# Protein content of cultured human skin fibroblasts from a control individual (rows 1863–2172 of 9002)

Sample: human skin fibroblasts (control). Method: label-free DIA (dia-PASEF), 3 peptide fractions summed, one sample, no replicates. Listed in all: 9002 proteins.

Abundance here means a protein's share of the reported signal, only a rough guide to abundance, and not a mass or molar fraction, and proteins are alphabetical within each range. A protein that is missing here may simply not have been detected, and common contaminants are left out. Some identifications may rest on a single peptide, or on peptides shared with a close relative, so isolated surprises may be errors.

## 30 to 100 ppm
ABCF1 (ATP-binding cassette sub-family F member 1); ADGRE5 (Adhesion G protein-coupled receptor E5); ADH1B (All-trans-retinol dehydrogenase [NAD(+)] ADH1B); AIMP1 (Aminoacyl tRNA synthase complex-interacting multifunctional protein 1); ALDH7A1 (Alpha-aminoadipic semialdehyde dehydrogenase); ALKBH5 (RNA demethylase ALKBH5); AP2A2 (AP-2 complex subunit alpha-2); API5 (Apoptosis inhibitor 5); APPL2 (DCC-interacting protein 13-beta); ARHGEF1 (Rho guanine nucleotide exchange factor 1); ARIH1 (E3 ubiquitin-protein ligase ARIH1); ASAP1 (Arf-GAP with SH3 domain, ANK repeat and PH domain-containing protein 1); ATAD3A (ATPase family AAA domain-containing protein 3A); ATP5F1C (ATP synthase F(1) complex subunit gamma, mitochondrial); ATP5MG (ATP synthase F(0) complex subunit g, mitochondrial); ATP6V0D1 (V-type proton ATPase subunit d 1); BOD1 (Biorientation of chromosomes in cell division protein 1); BRI3 (Membrane protein BRI3); CBFB (Core-binding factor subunit beta); CCND1 (G1/S-specific cyclin-D1); CCT6A (T-complex protein 1 subunit zeta); CD276 (CD276 antigen); CD47 (Leukocyte surface antigen CD47); CDH11 (Cadherin-11); CKAP5 (Cytoskeleton-associated protein 5); CLIP2 (CAP-Gly domain-containing linker protein 2); COL5A2 (Collagen alpha-2(V) chain).
COLEC12 (Collectin-12); COPG2 (Coatomer subunit gamma-2); COPS4 (COP9 signalosome complex subunit 4); CPNE3 (Copine-3); DCBLD2 (Discoidin, CUB and LCCL domain-containing protein 2); DDB2 (DNA damage-binding protein 2); DDX27 (Probable ATP-dependent RNA helicase DDX27); DEFA3 (Neutrophil defensin 3); DENND10 (DENN domain-containing protein 10); DHRS4 (Dehydrogenase/reductase SDR family member 4); DLG1 (Disks large homolog 1); DNAJB1 (DnaJ homolog subfamily B member 1); DYNC1LI1 (Cytoplasmic dynein 1 light intermediate chain 1); EIF3D (Eukaryotic translation initiation factor 3 subunit D); EIF3H (Eukaryotic translation initiation factor 3 subunit H); ELP3 (Elongator complex protein 3); EMC1 (ER membrane protein complex subunit 1); EML4 (Echinoderm microtubule-associated protein-like 4); EXOSC8 (Exosome complex component RRP43); FAHD1 (Oxaloacetate tautomerase FAHD1, mitochondrial); FAHD2A (Oxaloacetate tautomerase FAHD2A, mitochondrial); FAM180A (Protein FAM180A); FAM98A (Protein FAM98A); G6PD (Glucose-6-phosphate 1-dehydrogenase); GCSH (Glycine cleavage system H protein, mitochondrial); GIT2 (ARF GTPase-activating protein GIT2); GLCCI1 (Glucocorticoid-induced transcript 1 protein).
GLUL (Glutamine synthetase); GMDS (GDP-mannose 4,6 dehydratase); GMPR2 (GMP reductase 2); GNAI3 (Guanine nucleotide-binding protein G(i) subunit alpha-3); GOLGA2 (Golgin A2); GOLGB1 (Golgin subfamily B member 1); GORASP2 (Golgi reassembly-stacking protein 2); GOSR1 (Golgi SNAP receptor complex member 1); GPALPP1 (GPALPP motifs-containing protein 1); GTF2B (Transcription initiation factor IIB); GTPBP1 (GTP-binding protein 1); HABP2 (Factor VII-activating protease); HBS1L (HBS1-like protein); HINT2 (Adenosine 5'-monophosphoramidase HINT2); HLA-A (HLA class I histocompatibility antigen, A alpha chain); HOMER3 (Homer protein homolog 3); HSPA2 (Heat shock-related 70 kDa protein 2); IGF2R (Cation-independent mannose-6-phosphate receptor); ILVBL (2-hydroxyacyl-CoA lyase 2); ITPRID2 (Protein ITPRID2); KANK2 (KN motif and ankyrin repeat domain-containing protein 2); KIF2A (Kinesin-like protein KIF2A); KRI1 (Protein KRI1 homolog); KTN1 (Kinectin); LAMP2 (Lysosome-associated membrane glycoprotein 2); LEMD3 (Inner nuclear membrane protein Man1); LIN7C (Protein lin-7 homolog C).
LOX (Protein-lysine 6-oxidase); LPCAT2 (Lysophosphatidylcholine acyltransferase 2); LRPAP1 (Alpha-2-macroglobulin receptor-associated protein); LYPLAL1 (Lysophospholipase-like protein 1); LYRM4 (LYR motif-containing protein 4); MCM2 (DNA replication licensing factor MCM2); MCM4 (DNA replication licensing factor MCM4); MED18 (Mediator of RNA polymerase II transcription subunit 18); MIA3 (Transport and Golgi organization protein 1 homolog); MICAL1 ([F-actin]-monooxygenase MICAL1); MOV10 (Helicase MOV-10); MRPL19 (Large ribosomal subunit protein bL19m); MRPS14 (Small ribosomal subunit protein uS14m); MRPS9 (Small ribosomal subunit protein uS9m); NAA15 (N-alpha-acetyltransferase 15, NatA auxiliary subunit); NDUFA8 (NADH dehydrogenase [ubiquinone] 1 alpha subcomplex subunit 8); NDUFAF2 (NADH dehydrogenase [ubiquinone] 1 alpha subcomplex assembly factor 2); NDUFS2 (NADH dehydrogenase [ubiquinone] iron-sulfur protein 2, mitochondrial); NIT2 (Omega-amidase NIT2); NOC3L (Nucleolar complex protein 3 homolog); NOP2 (28S rRNA (cytosine(4447)-C(5))-methyltransferase); NSF (Vesicle-fusing ATPase); NTPCR (Cancer-related nucleoside-triphosphatase); NUDCD1 (NudC domain-containing protein 1); NUDT12 (NAD-capped RNA hydrolase NUDT12); NUMB (Protein numb homolog); NUMBL (Numb-like protein).
NUP88 (Nuclear pore complex protein Nup88); NUP98 (Nuclear pore complex protein Nup98-Nup96); OLFML3 (Olfactomedin-like protein 3); OVCA2 (Esterase OVCA2); OXCT1 (Succinyl-CoA:3-ketoacid coenzyme A transferase 1, mitochondrial); PACS1 (Phosphofurin acidic cluster sorting protein 1); PAM (Peptidyl-glycine alpha-amidating monooxygenase); PARVA (Alpha-parvin); PATL1 (Protein PAT1 homolog 1); PAXX (Protein PAXX); PDIA5 (Protein disulfide-isomerase A5); PLCB3 (1-phosphatidylinositol 4,5-bisphosphate phosphodiesterase beta-3); PLCG1 (1-phosphatidylinositol 4,5-bisphosphate phosphodiesterase gamma-1); POFUT1 (GDP-fucose protein O-fucosyltransferase 1); POLR2I (DNA-directed RNA polymerase II subunit RPB9); POLR3C (DNA-directed RNA polymerase III subunit RPC3); PPP2R5E (Serine/threonine-protein phosphatase 2A 56 kDa regulatory subunit epsilon isoform); PSD3 (Pleckstrin and Sec7 domain containing 3); PSG5 (Pregnancy specific beta-1-glycoprotein 5); PSMC2 (26S proteasome regulatory subunit 7); PTPN11 (Tyrosine-protein phosphatase non-receptor type 11); PTPN12 (Tyrosine-protein phosphatase non-receptor type 12); PUF60 (Poly(U)-binding-splicing factor PUF60); PURB (Transcriptional regulator protein Pur-beta); PXN (Paxillin); RAB21 (Ras-related protein Rab-21); RABAC1 (Prenylated Rab acceptor protein 1).
RABL6 (Rab-like protein 6); RAE1 (mRNA export factor RAE1); RAMAC (RNA guanine-N7 methyltransferase activating subunit); RBBP4 (Histone-binding protein RBBP4); RBM17 (Splicing factor 45); RBM26 (RNA-binding protein 26); RFLNB (Refilin-B); RFTN1 (Raftlin); RGS19 (Regulator of G-protein signaling 19); RILPL1 (RILP-like protein 1); RNF7 (RING-box protein 2); RNMT (mRNA cap guanine-N(7) methyltransferase); RPL22L1 (Ribosomal protein eL22-like); RPL7 (Large ribosomal subunit protein uL30); RWDD4 (RWD domain-containing protein 4); SARAF (Store-operated calcium entry-associated regulatory factor); SART1 (U4/U6.U5 tri-snRNP-associated protein 1); SCRIB (Protein scribble homolog); SEC23IP (SEC23-interacting protein); SETD7 (Histone-lysine N-methyltransferase SETD7); SIPA1L1 (Signal-induced proliferation-associated 1-like protein 1); SLK (STE20-like serine/threonine-protein kinase); SMPD1 (Sphingomyelin phosphodiesterase); SMS (Spermine synthase); SNRPC (U1 small nuclear ribonucleoprotein C); SNTB1 (Beta-1-syntrophin); SPR (Sepiapterin reductase).
STRN3 (Striatin-3); STX12 (Syntaxin-12); TARDBP (TAR DNA-binding protein 43); TBCK (TBC domain-containing protein kinase-like protein); TMA7 (Translation machinery-associated protein 7); TMX1 (Thioredoxin-related transmembrane protein 1); TRIOBP (TRIO and F-actin-binding protein); TSC22D2 (TSC22 domain family protein 2); TSR1 (Pre-rRNA-processing protein TSR1 homolog); TUBB4A (Tubulin beta 4A class IVa); UBAP2L (Ubiquitin-associated protein 2-like); UGGT1 (UDP-glucose:glycoprotein glucosyltransferase 1); USP39 (Ubiquitin carboxyl-terminal hydrolase 39); VDAC3 (Non-selective voltage-gated ion channel VDAC3); VPS29 (Vacuolar protein sorting-associated protein 29); WASHC2A (WASH complex subunit 2A); ZNF185 (Zinc finger protein 185); ZNF207 (BUB3-interacting and GLEBS motif-containing protein ZNF207); ZNF598 (RING-type E3 ubiquitin transferase).

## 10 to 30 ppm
A0A8I5KWQ7 (Krev interaction trapped protein 1); ABCF2 (ATP-binding cassette sub-family F member 2); ACACA (Acetyl-CoA carboxylase 1); ADAR (Double-stranded RNA-specific adenosine deaminase); AHCYL1 (S-adenosylhomocysteine hydrolase-like protein 1); AKAP17A (A-kinase anchor protein 17A); AKT1S1 (Proline-rich AKT1 substrate 1); ALDOC (Fructose-bisphosphate aldolase); ALG2 (Alpha-1,3/1,6-mannosyltransferase ALG2); AP2S1 (AP-2 complex subunit sigma); ARHGAP1 (Rho GTPase-activating protein 1); ARHGAP29 (Rho GTPase-activating protein 29); ARL2 (ADP-ribosylation factor-like protein 2); ATP5MF-PTCD1 (Pentatricopeptide repeat-containing protein 1, mitochondrial); BCAT2 (Branched-chain-amino-acid aminotransferase, mitochondrial); C19orf25 (UPF0449 protein C19orf25); CAMK2G (Calcium/calmodulin-dependent protein kinase type II subunit gamma); CASP3 (Caspase-3); CCDC92 (Coiled-coil domain-containing protein 92); CDH2 (Cadherin-2); CEP170 (Centrosomal protein of 170 kDa); CHD8 (Chromodomain-helicase-DNA-binding protein 8); COL8A1 (Collagen alpha-1(VIII) chain); CPSF6 (Cleavage and polyadenylation specificity factor subunit 6).
CTSC (Dipeptidyl peptidase 1); CXXC1 (CXXC-type zinc finger protein 1); DCN (Decorin); DDX24 (ATP-dependent RNA helicase DDX24); DNAJC7 (DnaJ homolog subfamily C member 7); DOK1 (Docking protein 1); ECH1 (Delta(3,5)-Delta(2,4)-dienoyl-CoA isomerase, mitochondrial); EPB41L1 (Band 4.1-like protein 1); FNDC3B (Fibronectin type III domain-containing protein 3B); GCN1 (Stalled ribosome sensor GCN1); GET3 (ATPase GET3); GNB1L (Guanine nucleotide-binding protein subunit beta-like protein 1); GNG5 (Guanine nucleotide-binding protein G(I)/G(S)/G(O) subunit gamma-5); GOLGA5 (Golgin subfamily A member 5); HABP4 (Intracellular hyaluronan-binding protein 4); HEBP2 (Heme-binding protein 2); HIBCH (3-hydroxyisobutyryl-CoA hydrolase, mitochondrial); IFIT3 (Interferon-induced protein with tetratricopeptide repeats 3); IGFBP5 (Insulin-like growth factor-binding protein 5); ITGA11 (Integrin alpha-11); JAK1 (Tyrosine-protein kinase JAK1); KCTD12 (BTB/POZ domain-containing protein KCTD12); KYAT3 (Kynurenine--oxoglutarate transaminase 3); LAMB2 (Laminin subunit beta-2).
LANCL2 (LanC-like protein 2); LARP6 (La-related protein 6); LMCD1 (LIM and cysteine-rich domains protein 1); MRPL52 (Large ribosomal subunit protein mL52); NAA50 (N-alpha-acetyltransferase 50); NCK1 (SH2/SH3 adapter protein NCK1); NDUFA6 (NADH dehydrogenase [ubiquinone] 1 alpha subcomplex subunit 6); NDUFA7 (NADH dehydrogenase [ubiquinone] 1 alpha subcomplex subunit 7); NDUFB6 (NADH dehydrogenase [ubiquinone] 1 beta subcomplex subunit 6); NIPSNAP2 (Protein NipSnap homolog 2); NUMA1 (Nuclear mitotic apparatus protein 1); NUP153 (Nuclear pore complex protein Nup153); OSBPL9 (Oxysterol-binding protein-related protein 9); OTUB1 (Ubiquitin thioesterase OTUB1); P3H3 (Prolyl 3-hydroxylase 3); PACSIN3 (Protein kinase C and casein kinase substrate in neurons protein 3); PBXIP1 (Pre-B-cell leukemia transcription factor-interacting protein 1); PCBD1 (Pterin-4-alpha-carbinolamine dehydratase); PCBP4 (Poly(rC)-binding protein 4); PCYT1A (Choline-phosphate cytidylyltransferase A); PIK3C3 (Phosphatidylinositol 3-kinase catalytic subunit type 3); PKD2 (Polycystin-2); PLAA (Phospholipase A-2-activating protein); PLEKHF1 (Pleckstrin homology domain-containing family F member 1).
PLIN2 (Perilipin-2); PNPLA6 (Patatin-like phospholipase domain-containing protein 6); POLR1C (DNA-directed RNA polymerases I and III subunit RPAC1); POLR2E (DNA-directed RNA polymerases I, II, and III subunit RPABC1); PPIE (Peptidyl-prolyl cis-trans isomerase E); PPIF (Peptidyl-prolyl cis-trans isomerase F, mitochondrial); PPM1B (Protein phosphatase 1B); PPP1CC (Serine/threonine-protein phosphatase PP1-gamma catalytic subunit); PPP1R21 (Protein phosphatase 1 regulatory subunit 21); PPP1R7 (Protein phosphatase 1 regulatory subunit 7); PPP3CC (Serine/threonine-protein phosphatase 2B catalytic subunit gamma isoform); PRNP (Major prion protein); PSIP1 (PC4 and SFRS1-interacting protein); PSMD12 (26S proteasome non-ATPase regulatory subunit 12); PSMG4 (Proteasome assembly chaperone 4); PTBP3 (Polypyrimidine tract-binding protein 3); PTTG1IP (Pituitary tumor-transforming gene 1 protein-interacting protein); PYCR1 (Pyrroline-5-carboxylate reductase 1, mitochondrial); RAB8A (Ras-related protein Rab-8A); RAB8B (Ras-related protein Rab-8B); RABEP1 (Rab GTPase-binding effector protein 1); RALB (Ras-related protein Ral-B); RARS1 (Arginine--tRNA ligase, cytoplasmic); RDH13 (Retinol dehydrogenase 13).
RFC4 (Replication factor C subunit 4); RIDA (2-iminobutanoate/2-iminopropanoate deaminase); RMDN3 (Regulator of microtubule dynamics protein 3); RPP30 (Ribonuclease P protein subunit p30); RTN3 (Reticulon-3); SCOC (Short coiled-coil protein); SFSWAP (Splicing factor, suppressor of white-apricot homolog); SLC25A1 (Tricarboxylate transport protein, mitochondrial); SNRPD1 (Small nuclear ribonucleoprotein Sm D1); SNX17 (Sorting nexin-17); SPATS2 (Spermatogenesis-associated serine-rich protein 2); SRC (Proto-oncogene tyrosine-protein kinase Src); STRBP (Spermatid perinuclear RNA-binding protein); SWAP70 (Switch-associated protein 70); SYAP1 (Synapse-associated protein 1); THYN1 (Thymocyte nuclear protein 1); TIAL1 (Nucleolysin TIAR); TMEM209 (Transmembrane protein 209); TRIP4 (Activating signal cointegrator 1); TSPAN3 (Tetraspanin-3); TTN (Titin); TUSC1 (Tumor suppressor candidate gene 1 protein); TYMP (Thymidine phosphorylase); UBR1 (E3 ubiquitin-protein ligase UBR1).
UBXN7 (UBX domain-containing protein 7); UCK1 (Uridine-cytidine kinase 1); URB2 (Unhealthy ribosome biogenesis protein 2 homolog); USP16 (Ubiquitin carboxyl-terminal hydrolase 16); UTP18 (U3 small nucleolar RNA-associated protein 18 homolog); VAPB (Vesicle-associated membrane protein-associated protein B/C); VPS36 (Vacuolar protein-sorting-associated protein 36); ZFPL1 (Zinc finger protein-like 1); ZNRD2 (Protein ZNRD2).